## Trypanosoma cruzi CL Brener amastigotes compared with epimastigotes (1 to 177 of 710)

Trypanosoma cruzi alternates between insect-stage epimastigotes, which divide in the vector gut and are grown axenically, and amastigotes, which divide inside mammalian host cells. Whole parasites of the CL Brener clone at each stage were analysed by label-free data-independent acquisition, and only parasite proteins were retained after setting aside human host-cell proteins. The comparison shows how the parasite proteome is remodelled between the insect and the intracellular mammalian stage.

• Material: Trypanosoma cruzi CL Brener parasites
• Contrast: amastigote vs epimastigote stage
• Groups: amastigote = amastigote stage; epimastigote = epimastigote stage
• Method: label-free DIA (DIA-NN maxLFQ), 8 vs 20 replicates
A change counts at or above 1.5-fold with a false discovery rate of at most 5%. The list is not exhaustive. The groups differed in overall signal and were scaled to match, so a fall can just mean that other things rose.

Of 5297 proteins compared, 296 were higher and 414 lower in “amastigote” than in “epimastigote”.

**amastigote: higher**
gene name,accession,protein,fold,same direction in
Tc00.1047053511291.40,Q4DC42,"Protein kinase, putative",760-fold,8/8
Tc00.1047053504103.50,Q4DBX0,t-SNARE coiled-coil homology domain-containing protein,230-fold,8/8
Tc00.1047053508219.20,Q4DNF9,"Trans-sialidase, putative",190-fold,8/8
Tc00.1047053507447.19,Q4CMT2,"Microtubule-associated protein, putative",89-fold,8/8
Tc00.1047053506529.590,Q4E5M3,WW domain-containing protein,62-fold,8/8
Tc00.1047053507389.20,Q4D0I9,Uncharacterized protein,45-fold,8/8
Tc00.1047053508209.120,Q4DFA8,"10 kDa heat shock protein, putative",44-fold,8/8
Tc00.1047053505051.10,Q4CPI2,RING-type domain-containing protein,38-fold,8/8
Tc00.1047053506683.240,Q4DYC7,"Trans-sialidase, putative",33-fold,8/8
Tc00.1047053506171.60,Q4D5B9,"Trans-sialidase, putative",32-fold,8/8
Tc00.1047053507099.80,Q4DSH1,"ABC transporter, putative",27-fold,8/8
Tc00.1047053504213.80,Q4DIK8,"Threonine synthase, putative",26-fold,7/7
Tc00.1047053503905.30,Q4CWK3,Srp40 C-terminal domain-containing protein,24-fold,8/8
Tc00.1047053510519.10,Q4DEB6,Uncharacterized protein,23-fold,8/8
Tc00.1047053506303.10,Q4DN50,Uncharacterized protein,22-fold,4/4
Tc00.1047053510101.30,Q4E3Q5,"60S ribosomal protein L28, putative",21-fold,8/8
Tc00.1047053503925.10,Q4DAR0,Uncharacterized protein,19-fold,6/6
Tc00.1047053510733.50,Q4D442,Uncharacterized protein,18-fold,8/8
Tc00.1047053507053.200,Q4DTI5,Uncharacterized protein,18-fold,3/3
Tc00.1047053510171.10,Q4CLN5,"Trans-sialidase, putative",17-fold,8/8
Tc00.1047053510595.4,Q4CUW5,Uncharacterized protein,17-fold,5/5
Tc00.1047053506457.90,Q4DG97,Costars domain-containing protein,17-fold,7/7
Tc00.1047053507153.30,Q4D375,"Dispersed gene family protein 1 (DGF-1), putative",17-fold,8/8
Tc00.1047053508641.220,Q4DZH3,Hexosyltransferase,17-fold,8/8
Tc00.1047053510635.40,Q4D231,Uncharacterized protein,15-fold,8/8
Tc00.1047053505939.70,Q4D6K5,FHA domain-containing protein,15-fold,8/8
Tc00.1047053430605.10,Q4CUL2,Uncharacterized protein,15-fold,5/5
Tc00.1047053508355.40,Q4E3C6,"Choline/carnitine O-acetyltransferase, putative",14-fold,8/8
Tc00.1047053510477.100,Q4D951,"Mucin-associated surface protein (MASP), putative",14-fold,8/8
Tc00.1047053510823.40,Q4D994,Uncharacterized protein,14-fold,8/8
Tc00.1047053503833.50,Q4CUH2,Uncharacterized protein,14-fold,8/8
Tc00.1047053507107.40,Q4CRI1,"Enoyl-CoA delta isomerase 1, mitochondrial",14-fold,8/8
Tc00.1047053511353.50,Q4CZM7,Uncharacterized protein,14-fold,6/6
Tc00.1047053510317.40,Q4CY52,Doublecortin domain-containing protein,14-fold,8/8
Tc00.1047053508181.50,Q4DRA3,Uncharacterized protein,13-fold,8/8
Tc00.1047053506469.148,Q4D9D4,Uncharacterized protein,13-fold,8/8
Tc00.1047053509167.140,Q4DQQ3,RNA-binding protein 42 (RNA-binding motif protein 42),13-fold,8/8
Tc00.1047053509769.30,Q4DKV3,Metal ion binding protein,13-fold,8/8
Tc00.1047053510127.60,Q4D7A8,Rhodanese domain-containing protein,12-fold,8/8
Tc00.1047053503847.20,Q4D6S9,"Myosin heavy chain, putative",12-fold,8/8
Tc00.1047053511491.170,Q4DHN4,Sulfhydryl oxidase,12-fold,8/8
Tc00.1047053508719.70,Q4D3F7,Flagellum targeting protein kharon1,12-fold,8/8
Tc00.1047053506811.150,Q4DV02,RING-type domain-containing protein,12-fold,7/7
Tc00.1047053506943.50,Q4DCN9,Glyceraldehyde-3-phosphate dehydrogenase,11-fold,8/8
Tc00.1047053506725.20,Q4D965,Uncharacterized protein,11-fold,8/8
Tc00.1047053511323.40,Q4CY73,Histone H2A,11-fold,8/8
Tc00.1047053503893.160,Q4DL33,Uncharacterized protein,11-fold,3/3
Tc00.1047053508139.20,Q4E1F3,"Dispersed gene family protein 1 (DGF-1), putative",11-fold,8/8
Tc00.1047053506635.120,Q4DIP9,Kinesin-like protein,11-fold,8/8
Tc00.1047053508355.260,Q4E3A3,60S acidic ribosomal protein P0,11-fold,8/8
Tc00.1047053511283.210,Q4E2T8,Uncharacterized protein,10-fold,8/8
Tc00.1047053511131.40,Q4DA64,EF-hand domain-containing protein,10-fold,8/8
Tc00.1047053511425.40,Q4CW48,Uncharacterized protein,10-fold,7/7
Tc00.1047053506437.30,Q4CQ13,"Amastin, putative",9.9-fold,8/8
Tc00.1047053511421.10,Q4DWR2,Uncharacterized protein,9.9-fold,8/8
Tc00.1047053506727.40,Q4DAN3,Uncharacterized protein,9.9-fold,8/8
Tc00.1047053511599.40,Q4DKJ7,"Dispersed gene family protein 1 (DGF-1), putative",9.8-fold,8/8
Tc00.1047053511261.120,Q4DL20,"Pumilio/PUF RNA binding protein 2, putative",9.7-fold,6/6
Tc00.1047053504797.50,Q4DJ24,Enkurin domain-containing protein,9.6-fold,8/8
Tc00.1047053506989.20,Q4DWA4,C2H2-type domain-containing protein,9.5-fold,8/8
Tc00.1047053506413.89,Q4CXV0,"Trans-sialidase, putative",9.4-fold,8/8
Tc00.1047053506753.230,Q4DLW7,Uncharacterized protein,9.4-fold,8/8
Tc00.1047053508727.60,Q4CWH5,RanBD1 domain-containing protein,9.4-fold,8/8
Tc00.1047053510839.20,Q4CN95,Uncharacterized protein,9.3-fold,8/8
Tc00.1047053506479.67,Q4DIA5,Uncharacterized protein,9.2-fold,8/8
Tc00.1047053510357.80,Q4DBV6,Uncharacterized protein,9.2-fold,8/8
Tc00.1047053507803.40,Q4D6G1,Uncharacterized protein,9.2-fold,7/7
Tc00.1047053506867.10,Q4CVR0,"Endonuclease G, putative",9-fold,8/8
Tc00.1047053511585.40,Q4E178,"DNA-damage inducible protein DDI1-like protein, putative",8.9-fold,8/8
Tc00.1047053506325.10,Q4CYN0,"Retrotransposon hot spot (RHS) protein, putative",8.7-fold,2/2
Tc00.1047053509647.190,Q4DP99,Uncharacterized protein,8.4-fold,8/8
Tc00.1047053508413.60,Q4D3A8,Uncharacterized protein,8.4-fold,3/3
Tc00.1047053511909.70,Q4D4W8,UBA domain-containing protein,8.3-fold,8/8
Tc00.1047053511269.50,Q4D4Z9,"Protein kinase A catalytic subunit, putative",8.3-fold,7/7
Tc00.1047053508263.30,Q4CUI8,"Kinesin, putative",8.2-fold,5/5
Tc00.1047053506989.30,Q4DWA3,"ABC transporter, putative",8-fold,8/8
Tc00.1047053506191.39,Q4D523,"Dispersed gene family protein 1 (DGF-1), putative",8-fold,8/8
Tc00.1047053506479.110,Q4DIA0,Uncharacterized protein,8-fold,8/8
Tc00.1047053509229.60,Q4DI20,Uncharacterized protein,7.8-fold,5/5
Tc00.1047053506825.160,Q4DZE7,Uncharacterized protein,7.8-fold,8/8
Tc00.1047053509767.215,Q4DSB3,"Vesicle transport v-SNARE 11, putative",7.6-fold,8/8
Tc00.1047053508177.70,Q4DF41,Uncharacterized protein,7.6-fold,8/8
Tc00.1047053506893.70,Q4D0D2,Uncharacterized protein,7.6-fold,8/8
Tc00.1047053507041.120,Q4DBJ1,"Variant-surface-glycoprotein phospholipase C, putative",7.5-fold,8/8

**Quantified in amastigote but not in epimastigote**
gene,protein id,protein,replicates detected
Tc00.1047053506797.40,Q4DA11,Glycosyltransferase 61 catalytic domain-containing protein,8/8
Tc00.1047053508387.30,Q4DQ96,C2HC/C3H-type domain-containing protein,7/8
Tc00.1047053511633.79,Q4D5A7,"Microtubule-associated protein, putative",8/8
Tc00.1047053508153.410,Q4E649,Uncharacterized protein,8/8
Tc00.1047053511237.130,Q4D7C1,"Trans-sialidase, putative",8/8
Tc00.1047053504071.110,Q4D749,"Ama1 protein, putative",8/8
Tc00.1047053509599.50,Q4DP71,Uncharacterized protein,8/8
Tc00.1047053506693.30,Q4CV65,"RNA-binding protein 6, putative",8/8
Tc00.1047053507947.10,Q4CR25,Uncharacterized protein,8/8

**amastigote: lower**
gene,accession,name,fold,same direction in
Tc00.1047053510187.30,Q4E4E7,Tyrosine aminotransferase,58-fold,8/8
Tc00.1047053508461.80,Q4E4V7,Prostaglandin F2alpha synthase,45-fold,8/8
Tc00.1047053507689.30,Q4CYZ6,"Glutamamyl carboxypeptidase, putative",44-fold,8/8
Tc00.1047053503943.14,Q4CS08,Flagellar attachment zone protein 1 conserved domain-containing protein,43-fold,2/2
Tc00.1047053509003.30,Q4CW64,"Calpain-like cysteine peptidase, putative",37-fold,8/8
Tc00.1047053510837.20,Q4CR09,"Glutamamyl carboxypeptidase, putative",34-fold,8/8
Tc00.1047053508177.110,Q4DF38,cystathionine beta-synthase,34-fold,8/8
Tc00.1047053510667.120,Q4DFH6,"Galactokinase, putative",31-fold,2/2
Tc00.1047053509461.10,Q4DBM5,"Actin interacting protein-like protein, putative",25-fold,2/2
Tc00.1047053508999.190,Q4E0D8,"Calpain-like cysteine peptidase, putative",25-fold,8/8
Tc00.1047053506563.210,Q4DQN5,"Calpain-like cysteine peptidase, putative",24-fold,8/8
Tc00.1047053511287.49,Q4DJ07,"9,11-endoperoxide prostaglandin H2 reductase",23-fold,8/8
Tc00.1047053507603.260,Q4DW03,"Cysteine peptidase, putative",19-fold,8/8
Tc00.1047053506931.10,Q4D2M6,"Haloacid dehalogenase-like hydrolase, putative",19-fold,8/8
Tc00.1047053506577.120,Q4DR82,Delta(24(24(1)))-sterol reductase,18-fold,2/2
Tc00.1047053504425.60,Q4DFP0,"NADP-dependent alcohol hydrogenase, putative",18-fold,8/8
Tc00.1047053511439.40,Q4DAP5,Uncharacterized protein,18-fold,8/8
TRS,Q9GT49,Trypanothione synthetase,17-fold,8/8
Tc00.1047053510945.70,Q4D1Q4,aspartate transaminase,17-fold,8/8
Tc00.1047053506247.220,Q4E133,Histidine ammonia-lyase,16-fold,8/8
Tc00.1047053510535.100,Q4DE83,"Cysteine peptidase C (CPC), putative",14-fold,8/8
Tc00.1047053507657.20,Q4CPW5,"Glutamamyl carboxypeptidase, putative",14-fold,2/2
Tc00.1047053504151.60,Q4CYF3,"Actin interacting protein-like protein, putative",14-fold,7/7
Tc00.1047053508741.170,Q4E355,Glycerate kinase,13-fold,8/8
Tc00.1047053503419.30,Q4CZ29,"Thiol-dependent reductase 1, putative",13-fold,8/8
Tc00.1047053506357.50,Q4DY23,Alcohol dehydrogenase 4,13-fold,2/2
Tc00.1047053511215.119,Q4DIF6,"69 kDa paraflagellar rod protein, putative",12-fold,8/8
Tc00.1047053506249.70,Q4CX07,"ABC transporter, putative",12-fold,8/8
Tc00.1047053506195.120,Q4DXL4,Alpha-mannosidase,12-fold,8/8
Tc00.1047053511339.20,Q4CPF6,"C-5 sterol desaturase, putative",11-fold,4/4
Tc00.1047053509875.170,Q4E0C6,Protein-serine/threonine kinase,11-fold,7/7
Tc00.1047053504045.110,Q4D9S6,urocanate hydratase,11-fold,8/8
Tc00.1047053508677.80,Q4DEF3,"NADP-dependent alcohol hydrogenase, putative",11-fold,6/6
Tc00.1047053510353.30,Q4CUM0,"Paraflagellar rod component Par4, putative",11-fold,8/8
Tc00.1047053510855.10,Q4CSX7,peptide-methionine (S)-S-oxide reductase,10-fold,8/8
Tc00.1047053506399.30,Q4D4H6,Calpain-like cysteine peptidase,10-fold,8/8
Tc00.1047053511557.20,Q4D6H0,Cilia- and flagella-associated protein 299,10-fold,4/4
Tc00.1047053506355.10,Q4DKD0,"Hexose transporter, putative",10-fold,5/5
Tc00.1047053504423.10,Q4CYL6,Flagellar attachment zone protein 1 conserved domain-containing protein,9.8-fold,7/7
Tc00.1047053507793.40,Q4CS95,EF-hand domain-containing protein,9.7-fold,8/8
Tc00.1047053505683.10,Q4CLW8,Methyltransferase,9.7-fold,8/8
Tc00.1047053510187.100,Q4E4E1,"Glucokinase 1, putative",9.6-fold,2/2
Tc00.1047053507711.90,Q4DZR9,"Procyclic form surface glycoprotein, putative",9.6-fold,2/2
Tc00.1047053509805.190,Q4DZY8,Mitochondrial carrier protein,9.6-fold,5/5
Tc00.1047053508589.30,Q4D3Z2,"Retrotransposon hot spot (RHS) protein, putative",9.5-fold,8/8
Tc00.1047053508919.50,Q4DL78,Inosine/uridine-preferring nucleoside hydrolase domain-containing protein,9.4-fold,2/2
Tc00.1047053509683.124,Q4DLT1,Thiamin pyrophosphokinase thiamin-binding domain-containing protein,9.3-fold,8/8
Tc00.1047053509617.20,Q4D634,"Paraflagellar rod protein 3, putative",9.2-fold,8/8
Tc00.1047053510611.79,Q4D8D7,DUF4139 domain-containing protein,9.1-fold,7/7
Tc00.1047053506559.410,Q4E589,Aminotransferase class IV,9-fold,8/8
Tc00.1047053506791.50,Q4DCX1,DUF4139 domain-containing protein,8.9-fold,8/8
Tc00.1047053506853.40,Q4D185,Cytochrome b5 domain-containing protein 1,8.8-fold,8/8
Tc00.1047053503923.20,Q4CYR7,Thioredoxin domain-containing protein,8.6-fold,7/7
Tc00.1047053511391.120,Q4DU62,"Glutamamyl carboxypeptidase, putative",8.6-fold,8/8
Tc00.1047053509105.70,Q4DKI7,"Thiol-dependent reductase 1, putative",8.6-fold,8/8
Tc00.1047053509265.10,Q4DGT4,"Retrotransposon hot spot (RHS) protein, putative",8.3-fold,8/8
Tc00.1047053506839.30,Q4DCU5,Paraflagellar rod component,8.1-fold,7/7
Tc00.1047053510661.250,Q4DUG8,plant cystathionine gamma-synthase,8.1-fold,8/8
Tc00.1047053508387.20,Q4DQ97,Purine nucleoside phosphorylase,7.9-fold,8/8
Tc00.1047053504153.180,Q4E2R5,UDP-N-acetylglucosamine diphosphorylase,7.8-fold,8/8
Tc00.1047053506529.508,Q4E5N1,Glucose-6-phosphate isomerase,7.6-fold,8/8
Tc00.1047053509013.19,Q4CW01,"Calpain-like cysteine peptidase, putative",7.6-fold,8/8
Tc00.1047053506789.280,Q4DZW1,Purine nucleoside phosphorylase,7.5-fold,8/8
Tc00.1047053508473.10,Q4CRR5,"Retrotransposon hot spot (RHS) protein, putative",7.4-fold,8/8
Tc00.1047053506195.290,Q4DXJ7,DUF1479 domain-containing protein,7.4-fold,8/8
Tc00.1047053511753.50,Q4DEV1,Uncharacterized protein,7.2-fold,4/4
Tc00.1047053509683.70,Q4DLT7,"Outer arm dynein-like, putative",7.1-fold,5/5
Tc00.1047053506263.30,Q4CU50,"D-isomer specific 2-hydroxyacid dehydrogenase-protein, putative",7.1-fold,6/6
Tc00.1047053510303.200,Q4DZ02,glutamine--fructose-6-phosphate transaminase (isomerizing),7-fold,8/8
Tc00.1047053506401.170,Q4E3S6,Calcium-transporting ATPase,7-fold,8/8
Tc00.1047053508387.160,Q4DQ83,Phosphatidylinositol 4-phosphate 5-kinase,7-fold,5/5
Tc00.1047053506755.110,Q4DWK5,Amino acid aldolase,7-fold,8/8
Tc00.1047053504149.70,Q4DUQ6,Uncharacterized protein,6.9-fold,5/5
Tc00.1047053509401.30,Q4CMU6,"Cysteine peptidase, putative",6.9-fold,8/8
Tc00.1047053509429.320,Q4E0J7,"Cysteine peptidase, putative",6.9-fold,8/8
Tc00.1047053511029.10,Q4CN28,phosphopyruvate hydratase,6.9-fold,5/5
Tc00.1047053506201.80,Q4CV19,Serine/threonine-protein phosphatase,6.9-fold,3/3
Tc00.1047053509683.80,Q4DLT6,Adenylosuccinate synthetase 1,6.9-fold,8/8
Tc00.1047053509965.330,Q4E0S8,DUF4139 domain-containing protein,6.8-fold,8/8
Tc00.1047053506543.30,Q4D7T2,D-alanyl-glycyl endopeptidase-like protein,6.8-fold,7/7
Tc00.1047053511909.50,Q4D4X0,Thioredoxin-like fold domain-containing protein,6.7-fold,5/5
Tc00.1047053508737.70,Q4DTH7,"Fatty acid desaturase, putative",6.7-fold,8/8
Tc00.1047053506263.10,Q4CU52,"D-isomer specific 2-hydroxyacid dehydrogenase-protein, putative",6.6-fold,8/8
Tc00.1047053510535.30,Q4DE91,Uncharacterized protein,6.6-fold,6/6

Amastigotes show lower levels of the 69 kDa paraflagellar rod protein and a flagellar attachment zone protein, fitting their much reduced flagellum, and of enzymes of amino-acid metabolism such as tyrosine aminotransferase, cystathionine beta-synthase and histidine ammonia-lyase that the insect stage relies on. Several trans-sialidases, a DGF-1 protein and a mucin-associated surface protein are higher, and the amastigote-associated Ama1 protein was detected in amastigotes but not in epimastigotes. Histones as a group are also higher in amastigotes, and because these parasites are recovered from host cells, differences in purity between the stages may add to some changes.